# Long-chain-fatty-acid--[acyl-carrier-protein] ligase AEE15, chloroplastic (AAE15) in Arabidopsis thaliana

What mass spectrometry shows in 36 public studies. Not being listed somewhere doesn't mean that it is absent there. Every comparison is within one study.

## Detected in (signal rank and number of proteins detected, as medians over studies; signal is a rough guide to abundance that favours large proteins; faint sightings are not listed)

  leaf; no. 1200 of 3200 (6 studies, 820 to 2600)
  shoot; no. 1400 of 4400 (5 studies, 1300 to 2500)
  seedling; no. 1700 of 4500 (10 studies, middle half 1300 to 2200)
  seedling (Arabidopsis thaliana with Actinacidiphila bryophytorum); no. 1200 of 2400 (1 study)
  seedling (Arabidopsis thaliana with Actinacidiphila cocklensis); no. 1200 of 2400 (1 study)
  cultured cells; no. 2000 of 5100 (2 studies, 640 to 3300)
  rosette; no. 1900 of 4600 (2 studies, 1800 to 2100)
  cell suspension culture; no. 2100 of 4800 (1 study)
  leaf epidermis; no. 1800 of 3700 (1 study)
  leaf epidermis (Arabidopsis thaliana with Fusarium graminearum); no. 2100 of 3600 (1 study)
  seed; no. 3100 of 7800 (1 study)
  whole plant; no. 2900 of 5500 (4 studies, 790 to 6100)
  root; no. 3800 of 7100 (2 studies, 2600 to 5000)

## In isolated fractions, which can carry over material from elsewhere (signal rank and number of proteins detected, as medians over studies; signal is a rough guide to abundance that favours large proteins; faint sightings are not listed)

  leaf, chloroplasts; no. 170 of 1400 (1 study)
  chloroplasts; no. 610 of 3700 (1 study)
  shoot, thylakoids; no. 660 of 2600 (1 study)

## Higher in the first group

  24 h white light vs 0 h (etiolated) — whole seedlings of Arabidopsis thaliana Col-0 grown 3 days in the dark — 1.8x (n=3)
  72 h white light vs 0 h (etiolated) — whole seedlings of Arabidopsis thaliana Col-0 grown 3 days in the dark — 2.9x (n=3)
  96 h white light vs 0 h (etiolated) — whole seedlings of Arabidopsis thaliana Col-0 grown 3 days in the dark — 3.3x (n=3)
  bpg2-2 mutant vs wild type — 3-day-old Arabidopsis thaliana seedlings — 2.1x (n=3)
  bpg2 mutant with heterozygous uS10c deletion vs wild type — 3-day-old Arabidopsis thaliana seedlings — 2x (n=3)
  light-grown vs dark-grown — Arabidopsis thaliana cell suspension cultures — 2.5x (n=4)

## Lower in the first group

  phosphate vs phosphate-starved — Arabidopsis thaliana suspension cell cultures — 1.9x (n=4)
  nitrogen starvation vs control with nitrogen — Arabidopsis thaliana Col-0 plants — 2.5x (n=4)